## RPL19A, Large ribosomal subunit protein eL19x in Arabidopsis thaliana [Q9SRX2]

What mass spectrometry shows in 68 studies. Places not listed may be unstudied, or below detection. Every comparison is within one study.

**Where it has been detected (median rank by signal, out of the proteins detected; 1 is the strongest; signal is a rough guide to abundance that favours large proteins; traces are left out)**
• mature pollen  no. 25 of 3700 (1 study)
• embryo  no. 52 of 1900 (1 study)
• cell suspension culture  no. 180 of 4800 (1 study)
• whole plant  no. 400 of 4600 (5 studies, 110 to 660)
• shoot  no. 430 of 4400 (5 studies, 150 to 1800)
• cultured cells  no. 460 of 3500 (3 studies, 250 to 1500)
• root  no. 650 of 5700 (6 studies, 71 to 1400)
• leaf trichomes  no. 270 of 940 (1 study)
• seedling  no. 580 of 3800 (19 studies, middle half 380 to 960)
• rosette  no. 480 of 2500 (5 studies, 220 to 960)
• leaf  no. 510 of 2300 (14 studies, middle half 310 to 700)
• seedling (Arabidopsis thaliana with Actinacidiphila bryophytorum)  no. 640 of 2400 (1 study)
• seedling (Arabidopsis thaliana with Actinacidiphila cocklensis)  no. 690 of 2400 (1 study)
• seed  no. 1000 of 4600 (2 studies, 380 to 1600)
• dry seed  no. 820 of 2800 (1 study)

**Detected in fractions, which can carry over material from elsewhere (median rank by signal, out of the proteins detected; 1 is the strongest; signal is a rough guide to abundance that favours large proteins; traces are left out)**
• root, plasma membrane  no. 100 of 4800 (1 study)
• leaf, membranes  no. 77 of 2000 (2 studies, 53 to 100)
• inflorescence, nuclei-enriched extract  no. 110 of 3200 (1 study)
• cultured cells, clathrin-coated vesicles  no. 180 of 3400 (1 study)
• leaf, cell wall  no. 150 of 2300 (1 study)
• leaf, thylakoid membranes  no. 230 of 2000 (1 study)
• shoot, thylakoids  no. 630 of 2600 (1 study)
• chloroplasts  no. 820 of 3700 (1 study)
• cell suspension culture, soluble fraction  no. 1100 of 6000 (1 study)

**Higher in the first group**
• Arabidopsis thaliana suspension cell cultures; phosphate vs phosphate-starved: 1.5-fold (n=4)
• dry seeds of Arabidopsis thaliana; YFP-AFP2 overexpression vs Col-0 wild type: 1.8-fold (n=3)
• rosette leaves of Arabidopsis thaliana Col-0 plants; combined high light and chilling stress (72 h) vs control conditions, in Col-0: quantified only in Col-0 stress (n=3)
• roots of 11-day-old Arabidopsis thaliana seedlings; 10 mM KNO3 vs 1 mM KNO3, in Col-0 wild type: 1.7-fold (n=4)
• apoplastic cell wall-associated proteins extracted with CaCl2 from rosettes of Arabidopsis thaliana accession Col-0; cold acclimation vs non-acclimated: 1.6-fold (n=4)
• seeds of Arabidopsis thaliana Col-0; 26 h vs 6 h after imbibition: 2.2-fold (n=3)
• whole seedlings of Arabidopsis thaliana Col-0 grown 3 days in the dark; 72 h white light vs 0 h (etiolated): 2.2-fold (n=3)
• whole seedlings of Arabidopsis thaliana Col-0 grown 3 days in the dark; 96 h white light vs 0 h (etiolated): 1.9-fold (n=3)

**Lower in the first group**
• rosette leaves of hydroponically grown Arabidopsis thaliana Col-0 plants; simultaneous copper and iron deficiency vs control: 3-fold (n=4)
• seeds of Arabidopsis thaliana Col-0; 72 h vs 48 h after imbibition: 1.7-fold (n=3)
• Arabidopsis thaliana plants; nitrogen starvation vs control with nitrogen, in atg7 knockout: 3.1-fold (n=4)
• Arabidopsis thaliana plants; nitrogen starvation vs control with nitrogen, in atg8 nine-gene mutant: 1.7-fold (n=4)